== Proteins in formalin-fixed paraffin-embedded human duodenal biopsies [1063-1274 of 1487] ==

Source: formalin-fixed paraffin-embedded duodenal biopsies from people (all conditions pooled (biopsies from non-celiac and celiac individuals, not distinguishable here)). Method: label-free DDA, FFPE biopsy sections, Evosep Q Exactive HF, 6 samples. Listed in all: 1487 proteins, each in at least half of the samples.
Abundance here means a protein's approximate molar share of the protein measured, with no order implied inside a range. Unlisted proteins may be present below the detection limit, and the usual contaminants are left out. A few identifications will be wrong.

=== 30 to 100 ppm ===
Gene name	Name
ABCD3	ATP-binding cassette sub-family D member 3
AP2A2	AP-2 complex subunit alpha-2
APOL2	Apolipoprotein L2
APOO	MICOS complex subunit MIC26
ARPC1B	Actin-related protein 2/3 complex subunit 1B
ASPN	Asporin
ATAD3A/ATAD3C/ATAD3B	ATPase family AAA domain-containing protein 3A
ATP6V1B2	V-type proton ATPase subunit B, brain isoform
ATP6V1E1	V-type proton ATPase subunit E 1
CAST	Calpastatin
CAVIN3	Caveolae-associated protein 3
CIRBP	Cold-inducible RNA-binding protein
CLTB	Clathrin light chain B
CMAS	N-acylneuraminate cytidylyltransferase
COMTD1	Catechol O-methyltransferase domain-containing protein 1
CRAT	Carnitine O-acetyltransferase
CYFIP1/CYFIP2	Cytoplasmic FMR1-interacting protein 1
CYP2S1	Cytochrome P450 2S1
CYP3A5	Cytochrome P450 3A5
DDX1	ATP-dependent RNA helicase DDX1
DFFA	DNA fragmentation factor subunit alpha
DHX15	ATP-dependent RNA helicase DHX15
DNM2	Dynamin-2
DYNC1LI2	Cytoplasmic dynein 1 light intermediate chain 2
EHD1	EH domain-containing protein 1
EIF3M	Eukaryotic translation initiation factor 3 subunit M
EIF4E/EIF4E1B	Eukaryotic translation initiation factor 4E
EPS8L2	Epidermal growth factor receptor kinase substrate 8-like protein 2
ETF1	Eukaryotic peptide chain release factor subunit 1
ETFDH	Electron transfer flavoprotein-ubiquinone oxidoreductase, mitochondrial
FAH	Fumarylacetoacetase
FAM162A	Protein FAM162A
FBL	rRNA 2'-O-methyltransferase fibrillarin
FBN1	Fibrillin-1
FMC1/LUC7L2	Protein FMC1 homolog
FSCN1	Fascin
GALE	UDP-glucose 4-epimerase
GSTM2	Glutathione S-transferase Mu 2
GUSB	Beta-glucuronidase
HAGH	Hydroxyacylglutathione hydrolase, mitochondrial
HPX	Hemopexin
HSPB6	Heat shock protein beta-6
IARS1	Isoleucine--tRNA ligase, cytoplasmic
ILVBL	2-hydroxyacyl-CoA lyase 2
ITGA6	Integrin alpha-6
LUC7L3	Luc7-like protein 3
LYPLA1	Acyl-protein thioesterase 1
LYPLA2	Acyl-protein thioesterase 2
MAPK3	Mitogen-activated protein kinase 3
NAPA	Alpha-soluble NSF attachment protein
NME3	Nucleoside diphosphate kinase 3
NNT	NAD(P) transhydrogenase, mitochondrial
PARP1	Poly [ADP-ribose] polymerase 1
PCYT1A/PCYT1B	Choline-phosphate cytidylyltransferase A
PDCD4	Programmed cell death protein 4
PGM2	Phosphopentomutase
PHGDH	D-3-phosphoglycerate dehydrogenase
PMVK	Phosphomevalonate kinase
POF1B	Protein POF1B
PSMD2	26S proteasome non-ATPase regulatory subunit 2
RAB21	Ras-related protein Rab-21
RCN1	Reticulocalbin-1
SART3	Spliceosome associated factor 3, U4/U6 recycling protein
SCFD1	Sec1 family domain-containing protein 1
SEPTIN8	Septin-8
SFXN3	Sideroflexin-3
SH3GLB1	Endophilin-B1
SLC25A6	ADP/ATP translocase 3
SLC6A19	Sodium-dependent neutral amino acid transporter B(0)AT1
SSB	Lupus La protein
SUGT1	Protein SGT1 homolog
TOLLIP	Toll-interacting protein
TOMM70	Mitochondrial import receptor subunit TOM70
TPR	Nucleoprotein TPR
VASP	Vasodilator-stimulated phosphoprotein
WASF2	Actin-binding protein WASF2

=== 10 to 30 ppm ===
Gene name	Protein name
A2M	Alpha-2-macroglobulin
ABHD6	Monoacylglycerol lipase ABHD6
ACE	Angiotensin-converting enzyme
ACLY	ATP-citrate synthase
ACOT7	Cytosolic acyl coenzyme A thioester hydrolase
AIMP2	Aminoacyl tRNA synthase complex-interacting multifunctional protein 2
ALDH7A1	Alpha-aminoadipic semialdehyde dehydrogenase
AOC1	Diamine oxidase [copper-containing]
AP2M1	AP-2 complex subunit mu
APOE	Apolipoprotein E
ASL	Argininosuccinate lyase
ASS1	Argininosuccinate synthase
ATL3	Atlastin-3
BASP1	Brain acid soluble protein 1
BRI3BP	BRI3-binding protein
BUB3	Mitotic checkpoint protein BUB3
CAVIN2	Caveolae-associated protein 2
CES1	Liver carboxylesterase 1
CHID1	Chitinase domain-containing protein 1
COL12A1	Collagen alpha-1(XII) chain
COQ9	Ubiquinone biosynthesis protein COQ9, mitochondrial
CPNE1	Copine-1
CPVL	Probable serine carboxypeptidase CPVL
CYP27A1	Sterol 26-hydroxylase, mitochondrial
DARS1	Aspartate--tRNA ligase, cytoplasmic
DDX21	Nucleolar RNA helicase 2
DERL1	Derlin-1
DNM1L	Dynamin-1-like protein
DSG2	Desmoglein-2
DYNC1I2	Cytoplasmic dynein 1 intermediate chain 2
EIF2S2	Eukaryotic translation initiation factor 2 subunit 2
EIF3G	Eukaryotic translation initiation factor 3 subunit G
EIF3L	Eukaryotic translation initiation factor 3 subunit L
EIF4G1	Eukaryotic translation initiation factor 4 gamma 1
EPRS1	Bifunctional glutamate/proline--tRNA ligase
ERO1A	ERO1-like protein alpha
FASN	Fatty acid synthase
FERMT3	Fermitin family homolog 3
FKBP4	Peptidyl-prolyl cis-trans isomerase FKBP4
FUT6/FUT3/FUT5	4-galactosyl-N-acetylglucosaminide 3-alpha-L-fucosyltransferase FUT6
G3BP2	Ras GTPase-activating protein-binding protein 2
G6PD	Glucose-6-phosphate 1-dehydrogenase
GC	Vitamin D-binding protein
GMPPB	Mannose-1-phosphate guanylyltransferase catalytic subunit beta
GPD2	Glycerol-3-phosphate dehydrogenase, mitochondrial
HARS1	Histidine--tRNA ligase, cytoplasmic
HCLS1	Hematopoietic lineage cell-specific protein
HEXB	Beta-hexosaminidase subunit beta
HIBADH	3-hydroxyisobutyrate dehydrogenase, mitochondrial
HNRNPUL1	Heterogeneous nuclear ribonucleoprotein U-like protein 1
HNRNPUL2	Heterogeneous nuclear ribonucleoprotein U-like protein 2
HPRT1	Hypoxanthine-guanine phosphoribosyltransferase
HRG	Histidine-rich glycoprotein
HSPA4	Heat shock 70 kDa protein 4
IARS2	Isoleucine--tRNA ligase, mitochondrial
IFI35	Interferon-induced 35 kDa protein
ILK	Scaffold protein ILK
IMPDH2	Inosine-5'-monophosphate dehydrogenase 2
ITGB1	Integrin beta-1
ITGB4	Integrin beta-4
IVD	Isovaleryl-CoA dehydrogenase, mitochondrial
KLC4	Kinesin light chain 4
LAD1	Ladinin-1
LAMB2	Laminin subunit beta-2
LARS1	Leucine--tRNA ligase, cytoplasmic
LGALS9/LGALS9B/LGALS9C	Galectin-9
LIMA1	LIM domain and actin-binding protein 1
LMOD1	Leiomodin-1
LSM1	U6 snRNA-associated Sm-like protein LSm1
LSP1	Lymphocyte-specific protein 1
MAGT1	Dolichyl-diphosphooligosaccharide--protein glycosyltransferase subunit MAGT1
MAP4	Microtubule-associated protein 4
MAPK1	Mitogen-activated protein kinase 1
MCCC2	Methylcrotonoyl-CoA carboxylase beta chain, mitochondrial
MEP1A	Meprin A subunit alpha
MMUT	Methylmalonyl-CoA mutase, mitochondrial
MRPL19	Large ribosomal subunit protein bL19m
MYO6	Unconventional myosin-VI
NAMPT	Nicotinamide phosphoribosyltransferase
NANS	N-acetylneuraminate-9-phosphate synthase
NAT2	Arylamine N-acetyltransferase 2
NCLN	BOS complex subunit NCLN
NID1	Nidogen-1
NIT2	Omega-amidase NIT2
NOP58	Nucleolar protein 58
NSF	Vesicle-fusing ATPase
ORM2	Alpha-1-acid glycoprotein 2
OSBP	Oxysterol-binding protein 1
PAFAH1B1	Platelet-activating factor acetylhydrolase IB subunit beta
PCCA	Propionyl-CoA carboxylase alpha chain, mitochondrial
PCCB	Propionyl-CoA carboxylase beta chain, mitochondrial
PCYT2	Ethanolamine-phosphate cytidylyltransferase
PDK3	[Pyruvate dehydrogenase (acetyl-transferring)] kinase isozyme 3, mitochondrial
PDLIM5	PDZ and LIM domain protein 5
PGM3	Phosphoacetylglucosamine mutase
PKP2	Plakophilin-2
PML	Protein PML
POLR2B	DNA-directed RNA polymerase II subunit RPB2
PPA2	Inorganic pyrophosphatase 2, mitochondrial
PRKAR1A	cAMP-dependent protein kinase type I-alpha regulatory subunit
PRKDC	DNA-dependent protein kinase catalytic subunit
PSMC5	26S proteasome regulatory subunit 8
PSMD3	26S proteasome non-ATPase regulatory subunit 3
PSMD6	26S proteasome non-ATPase regulatory subunit 6
PSMD7	26S proteasome non-ATPase regulatory subunit 7
PTGES2	Prostaglandin E synthase 2
PYGB	Glycogen phosphorylase, brain form
PYM1	Partner of Y14 and mago
RBM14	RNA-binding protein 14
RBM25	RNA-binding protein 25
RBM47	RNA-binding protein 47
RCC2	Protein RCC2
RETSAT	All-trans-retinol 13,14-reductase
RO60	RNA-binding protein RO60
RSL1D1	Ribosomal L1 domain-containing protein 1
SACM1L	Phosphatidylinositol-3-phosphatase SAC1
SCG2	Secretogranin-2
SCIN	Scinderin
SEC24A	Protein transport protein Sec24A
SF3A3	Splicing factor 3A subunit 3
SF3B2	Splicing factor 3B subunit 2
SLC25A10	Mitochondrial dicarboxylate carrier
SLC4A7	Sodium bicarbonate cotransporter 3
SNX6	Sorting nexin-6
SRSF11	Serine/arginine-rich splicing factor 11
STK24/STK25/STK26	Serine/threonine-protein kinase 24
TGFB1I1	Transforming growth factor beta-1-induced transcript 1 protein
TIMM44	Mitochondrial import inner membrane translocase subunit TIM44
TNS1	Tensin-1
TNXB	Tenascin-X
TOM1	Target of Myb1 membrane trafficking protein
TRIM25	E3 ubiquitin/ISG15 ligase TRIM25
TXNRD1	Thioredoxin reductase 1, cytoplasmic
TYMP	Thymidine phosphorylase
VAPA	Vesicle-associated membrane protein-associated protein A
ZYX	Zyxin